## 3'-5' exoribonuclease HELZ2 (HELZ2) in Homo sapiens [Q9BYK8] (entries 1 to 191 of 382)

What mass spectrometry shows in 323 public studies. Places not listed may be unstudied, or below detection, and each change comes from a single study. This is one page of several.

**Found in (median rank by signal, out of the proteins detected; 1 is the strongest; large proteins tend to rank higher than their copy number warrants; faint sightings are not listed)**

- MCF7-TR cells	rank 82 of 3100 (1 study)
- NCI-H929 cells	rank 480 of 8500 (1 study)
- OCI-Ly1 cells	rank 560 of 7900 (1 study)
- LM2 cells	rank 560 of 7400 (1 study)
- tonsil	rank 860 of 5000 (1 study)
- THP-1 cells (Homo sapiens with Mycobacterium marinum)	rank 770 of 3100 (1 study)
- MCF7 and T47D cells	rank 1200 of 7400 (1 study)
- BT40 cells	rank 1100 of 4600 (1 study)
- low-grade serous ovarian cancer cells	rank 910 of 3400 (1 study)
- SW1990 cells	rank 1300 of 7000 (1 study)
- NCI-H1568 cells	rank 1300 of 7200 (1 study)
- HEK293T cells (Homo sapiens with Severe acute respiratory syndrome coronavirus 2)	rank 1200 of 5200 (1 study)
- RC-K8 cells	rank 1500 of 7800 (1 study)
- LS1034 cells	rank 1500 of 7900 (1 study)
- BT-549 cells	rank 1500 of 7000 (3 studies, 660 to 2000)
- N/TERT-1 keratinocytes	rank 1500 of 6900 (1 study)
- JJN-3 cells	rank 1700 of 8400 (1 study)
- Caco-2 cells	rank 1600 of 7100 (2 studies, 190 to 3000)
- pancreatic ductal adenocarcinoma cells	rank 730 of 1400 (1 study)
- HFFF2 cells (Homo sapiens with Human betaherpesvirus 5)	rank 1600 of 6800 (1 study)
- metastatic pancreatic ductal adenocarcinoma tumor	rank 1600 of 7000 (1 study)
- 1BR3-hTERT cells	rank 1700 of 7400 (1 study)
- umbilical vein endothelial cells	rank 1700 of 6500 (1 study)
- SK-MEL-28 cells	rank 2300 of 11000 (1 study)
- 1321N1 cells	rank 2400 of 11000 (1 study)
- SCC13 cells	rank 1500 of 4400 (1 study)
- breast tumor	rank 1700 of 5400 (2 studies, 1100 to 2400)
- cultured breast cell line	rank 2000 of 6900 (1 study)
- U251 cells	rank 1800 of 5700 (2 studies, 1200 to 2400)
- THP-1 macrophages (Homo sapiens with Vaccinia virus)	rank 2100 of 7200 (1 study)
- SU.86.86 cells	rank 2200 of 7900 (1 study)
- skeletal muscle	rank 1800 of 5100 (1 study)
- HFF-1 cells (Homo sapiens with Human betaherpesvirus 5)	rank 1800 of 5100 (1 study)
- Panc 10.05 cells	rank 1900 of 5500 (1 study)
- tumor pericytes	rank 1900 of 5600 (1 study)
- Caco-2 cells (Homo sapiens with Severe acute respiratory syndrome coronavirus 2)	rank 2300 of 7400 (1 study)
- LS180 cells	rank 2800 of 11000 (1 study)
- cancer cell lines	rank 2200 of 6600 (1 study)
- THP-1 cells	rank 2100 of 6000 (5 studies, 590 to 4000)
- N/TERT keratinocytes	rank 1800 of 4700 (1 study)
- DKFZ-BT40 cells	rank 2000 of 5600 (1 study)
- MO3.13 cells	rank 1200 of 2000 (1 study)
- ovarian clear cell carcinoma cells	rank 2100 of 6100 (1 study)
- LM3 cells	rank 2000 of 5300 (1 study)
- D283 Med cells	rank 2700 of 9600 (1 study)
- head and neck squamous cell carcinoma tumor	rank 2700 of 9200 (1 study)
- PSN1 cells	rank 2700 of 8900 (1 study)
- A549 cells (Homo sapiens with Influenza A virus)	rank 2600 of 8600 (3 studies, 2000 to 5700)
- pericytes	rank 2300 of 6500 (1 study)
- H4 cells	rank 2100 of 5100 (1 study)
- OPM-2 cells	rank 2600 of 8100 (1 study)
- fibroblasts (Homo sapiens with Human betaherpesvirus 5)	rank 2500 of 6900 (1 study)
- cultured cancer cells	rank 2700 of 8300 (1 study)
- RPMI 8226 cells	rank 2100 of 4900 (1 study)
- MEL202 R625G-DEG cells	rank 2700 of 7900 (1 study)
- HPAF-II cells	rank 1800 of 3400 (2 studies, 800 to 2800)
- fibroblasts	rank 2600 of 7300 (3 studies, 2600 to 4100)
- renal proximal tubular epithelial cells	rank 2600 of 7500 (1 study)
- pericytes (Homo sapiens with Severe acute respiratory syndrome coronavirus 2)	rank 2500 of 6500 (1 study)
- patient-derived glioblastoma cells	rank 2000 of 4100 (1 study)
- MDA-MB-231 cells	rank 2500 of 6600 (9 studies, middle half 2200 to 3100)
- sputum	rank 1600 of 2600 (1 study)
- renal proximal tubular epithelial cells (Homo sapiens with BK polyomavirus)	rank 2700 of 7500 (1 study)
- GAMG cells	rank 2600 of 7000 (2 studies, 2400 to 2900)
- MCF7 cells	rank 2600 of 7000 (12 studies, middle half 2000 to 3600)
- pericytes (Homo sapiens with Human immunodeficiency virus 1 with Severe acute respiratory syndrome coronavirus 2)	rank 2500 of 6500 (1 study)
- BT-20 cells	rank 2800 of 8100 (1 study)
- NB4 cells	rank 2000 of 3800 (1 study)
- MDA-MB-231-LM2 cells	rank 2400 of 5600 (1 study)
- HUVEC-CS cells	rank 2500 of 5900 (1 study)
- fibroblasts (Homo sapiens with Murine respirovirus)	rank 2700 of 7300 (1 study)
- THP-1 macrophages	rank 2300 of 5200 (4 studies, 1500 to 2900)
- urothelial cells	rank 2800 of 7500 (1 study)
- urothelial cells (Homo sapiens with BK polyomavirus)	rank 2800 of 7500 (1 study)
- kidney tubular epithelial cells	rank 3100 of 9200 (1 study)
- prostate cancer organoids	rank 2800 of 7100 (1 study)
- T24 cells	rank 2900 of 7700 (2 studies, 2100 to 3700)
- urothelial tumoroids	rank 2100 of 3800 (1 study)
- MIA PaCa-2 cells	rank 2700 of 6500 (6 studies, 590 to 4700)
- HFFF2 cells	rank 2700 of 6700 (1 study)
- A549 cells	rank 2900 of 7200 (7 studies, 220 to 6600)
- DKFZ-BT66 cells	rank 2600 of 5700 (1 study)
- SNU-C5 cells (Homo sapiens with Escherichia coli)	rank 3300 of 9100 (1 study)
- SNU-C5 cells	rank 3100 of 8000 (1 study)
- cancer-associated fibroblasts	rank 2900 of 6700 (2 studies, 2700 to 3000)
- lung microvascular endothelial cells	rank 2400 of 4600 (1 study)
- LP-1 cells	rank 3200 of 8100 (1 study)
- NCI-H2030 cells	rank 2700 of 5600 (2 studies, 2500 to 2900)
- KYSE-270 cells	rank 3200 of 8300 (1 study)
- A549 cells (Homo sapiens with Influenza B virus)	rank 2600 of 5300 (1 study)
- Calu-3 cells (Homo sapiens with Severe acute respiratory syndrome coronavirus 2)	rank 3100 of 7400 (3 studies, 870 to 3800)
- pancreatic cancer cells	rank 3000 of 7000 (2 studies)
- colorectal cancer organoids	rank 2900 of 6200 (1 study)
- Huh7 cells	rank 3700 of 9800 (3 studies, 2400 to 5200)
- SUM159PT cells	rank 2800 of 5600 (1 study)
- HT-29 cells	rank 3400 of 8300 (4 studies, 1500 to 5100)
- trophectoderm-like cells	rank 3500 of 8600 (1 study)
- hCMEC/D3 cells	rank 2800 of 5500 (2 studies, 1300 to 4200)
- A-498 cells	rank 3300 of 7400 (1 study)
- cerebellum	rank 2400 of 3900 (1 study)
- HaCaT cells	rank 3200 of 7100 (4 studies, 1300 to 4000)
- skeletal muscle fibers	rank 2200 of 3200 (1 study)
- stratum corneum	rank 2300 of 3500 (1 study)
- blood neutrophils	rank 2700 of 5000 (1 study)
- HFFF-TERT fibroblasts (Homo sapiens with Human betaherpesvirus 5)	rank 3300 of 7000 (2 studies, 1700 to 4900)
- U2OS cells	rank 3500 of 7700 (4 studies, 1200 to 4600)
- MDA-MB-468 cells	rank 3200 of 6700 (3 studies, 1300 to 3300)
- ovarian tumor	rank 3400 of 7300 (1 study)
- 22Rv1 cells	rank 3400 of 7000 (2 studies, 2200 to 4700)
- organotypic epidermis	rank 3300 of 6700 (1 study)
- skin-derived mast cells	rank 2600 of 4100 (1 study)
- HFFF-TERT fibroblasts (Homo sapiens with human cytomegalovirus)	rank 3100 of 5800 (1 study)
- OKF6/TERT1 cells	rank 2600 of 4100 (1 study)
- Calu-3 cells	rank 3500 of 7400 (2 studies, 3300 to 3800)
- T47D cells	rank 3200 of 6200 (2 studies, 2800 to 3600)
- monocyte-derived macrophages	rank 2700 of 4400 (2 studies, 1900 to 3600)
- Capan-2 cells	rank 2900 of 4900 (1 study)
- HepG2 cells	rank 3600 of 7800 (10 studies, middle half 3400 to 3800)
- keratinocytes	rank 2700 of 4300 (1 study)
- OVCAR-3 cells	rank 3900 of 8700 (2 studies, 3600 to 4200)
- primary hepatocytes	rank 3100 of 5400 (2 studies, 2400 to 3700)
- HaCaT cells (Homo sapiens with Human alphaherpesvirus 1)	rank 3200 of 5800 (1 study)
- AML cells	rank 3400 of 6600 (1 study)
- KBM-7 cells	rank 3700 of 7500 (1 study)
- HUVEC	rank 3700 of 7700 (2 studies, 2700 to 4800)
- AGS cells	rank 3100 of 5300 (3 studies, 730 to 3500)
- PC-3 cells	rank 3600 of 6900 (5 studies, 2300 to 4400)
- MD55A3 cells	rank 3800 of 7700 (1 study)
- OE33 cells	rank 3200 of 5500 (1 study)
- MM.1S cells	rank 3800 of 7600 (2 studies, 3600 to 4100)
- HPNE cells	rank 3100 of 4900 (1 study)
- PEO1 cells	rank 3500 of 6300 (1 study)
- BT-474 cells	rank 3500 of 6100 (3 studies, 1600 to 4900)
- liver sinusoidal endothelial cells	rank 3700 of 6800 (1 study)
- HMC3 cells	rank 4100 of 8200 (1 study)
- Hs 578T cells	rank 3400 of 5600 (2 studies, 3400 to 3500)
- HT-1080 cells	rank 4200 of 8500 (2 studies, 4100 to 4400)
- lung	rank 4500 of 9800 (2 studies, 3200 to 5800)
- AsPC-1 cells	rank 3800 of 6700 (1 study)
- GSC456 glioblastoma stem cells	rank 3900 of 7000 (1 study)
- bladder cancer cell lines	rank 3200 of 4900 (1 study)
- hTERT RPE-1 cells	rank 4100 of 7800 (2 studies, 3700 to 4500)
- DLD-1 cells	rank 4200 of 8100 (2 studies, 4100 to 4300)
- EBC-1 cells	rank 4000 of 7100 (1 study)
- LNCaP cells	rank 4500 of 8800 (1 study)
- SW480 cells	rank 4100 of 7400 (6 studies, 3600 to 5500)
- EGI-1 cells	rank 3700 of 5800 (1 study)
- granulosa cells	rank 3700 of 5700 (1 study)
- astrocytes (Homo sapiens with Severe acute respiratory syndrome coronavirus 2)	rank 3700 of 5600 (1 study)
- A375 cells	rank 4700 of 9000 (1 study)
- embryonic stem cells	rank 4700 of 8900 (1 study)
- foreskin fibroblasts	rank 4700 of 8800 (1 study)
- astrocytes	rank 3700 of 5600 (1 study)
- RKO cells	rank 4300 of 7300 (3 studies, 3600 to 4300)
- breast	rank 3900 of 5900 (1 study)
- iPSC-derived macrophages	rank 4300 of 7200 (2 studies, 2800 to 5900)
- cholangiocytes	rank 4400 of 7500 (1 study)
- DU145 cells	rank 4000 of 6200 (2 studies, 3800 to 4300)
- pancreas	rank 4100 of 6400 (2 studies, 3900 to 4300)
- HCT116 cells	rank 4200 of 6700 (10 studies, middle half 3000 to 4500)
- SH-SY5Y cells	rank 5000 of 9400 (3 studies, 4500 to 5900)
- tumor	rank 4100 of 6200 (1 study)
- skin fibroblasts	rank 4200 of 6500 (2 studies, 2400 to 6000)
- liver	rank 4400 of 6900 (2 studies, 4000 to 4800)
- HEK293 cells	rank 4800 of 8200 (8 studies, middle half 4500 to 5300)
- glioma stem cells	rank 4900 of 8500 (2 studies, 3400 to 6300)
- melanoma	rank 4500 of 7300 (1 study)
- OV81.2 cells	rank 4500 of 7200 (1 study)
- NCI-H660 cells	rank 5200 of 9500 (1 study)
- mammary xenograft tumor (Homo sapiens with Mus musculus)	rank 4800 of 8300 (1 study)
- colorectal tumor	rank 4800 of 8000 (2 studies, 4100 to 5500)
- KM12 cells	rank 4400 of 6700 (1 study)
- VCaP cells	rank 4500 of 7100 (1 study)
- fibroblasts (Homo sapiens with human cytomegalovirus)	rank 4400 of 6600 (1 study)
- KM12C cells	rank 4500 of 6800 (1 study)
- TIG-3 cells	rank 4400 of 6700 (1 study)
- HEK293T cells	rank 4800 of 7700 (8 studies, middle half 4100 to 5200)
- CD8+ CAR-T cells	rank 4400 of 6400 (1 study)
- gastric cancer cell lines	rank 4800 of 7500 (1 study)
- cervical squamous cell carcinoma cells	rank 4400 of 6300 (1 study)
- LX-2 cells	rank 4700 of 7300 (2 studies, 4600 to 4900)
- SK-MEL-147 cells	rank 5000 of 8000 (1 study)
- H441 cells	rank 5000 of 7700 (2 studies, 4500 to 5400)
- Merkel cell carcinoma xenograft tumor (Homo sapiens with Mus musculus)	rank 5900 of 11000 (1 study)
- SW620 cells	rank 4800 of 7200 (2 studies, 4600 to 5100)
- A431 cells	rank 5100 of 7900 (1 study)
- HMy2.C1R cells	rank 5000 of 7700 (1 study)
- lymphoma cell lines	rank 5500 of 9100 (1 study)
- NCI-H1975 cells	rank 5100 of 7900 (1 study)
- MFM223 and MDA-MB-231 cells	rank 4800 of 6900 (1 study)
- MCF10A cells	rank 5000 of 7400 (3 studies, 3200 to 6100)